== ppp2r5cb Serine/threonine protein phosphatase 2A regulatory subunit in Danio rerio ==

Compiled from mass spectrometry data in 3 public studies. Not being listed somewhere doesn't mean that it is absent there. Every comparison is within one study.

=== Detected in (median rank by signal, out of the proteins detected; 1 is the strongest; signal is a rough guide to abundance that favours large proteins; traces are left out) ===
  larval trunk — #2000 of 6800 (1 study)
  PAC2 cells — #2100 of 6400 (1 study)
  sperm — #2700 of 4700 (1 study)